## Gallus gallus LOC107056280 (ADF-H domain-containing protein) [A0A3Q2UPE2]

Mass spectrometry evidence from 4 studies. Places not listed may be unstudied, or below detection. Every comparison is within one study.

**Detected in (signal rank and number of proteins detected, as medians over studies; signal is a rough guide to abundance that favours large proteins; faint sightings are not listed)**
• embryonic fibroblasts: #760 of 2300 (1 study)
• bursa of Fabricius (Gallus gallus with Reticuloendotheliosis virus): #2100 of 5600 (1 study)
• liver: #3200 of 5300 (1 study)
• chondrogenic micromass culture: #3400 of 5900 (1 study)

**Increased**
• day 15 vs day 1 of chondrogenic culture, in chondrogenic micromass cultures from chicken embryonic limb bud chondroprogenitor cells: 1.6-fold (n=3)